LOC100782080 WPP domain-containing protein in Glycine max

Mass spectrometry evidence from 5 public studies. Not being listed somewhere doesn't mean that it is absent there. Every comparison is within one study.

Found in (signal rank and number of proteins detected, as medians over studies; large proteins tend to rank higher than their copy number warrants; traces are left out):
- alternative protein food: no. 880 of 4300 (1 study)
- root: no. 1200 of 5500 (1 study)
- radicle: no. 1000 of 3100 (1 study)
- leaf: no. 2800 of 4500 (2 studies, 1200 to 4500)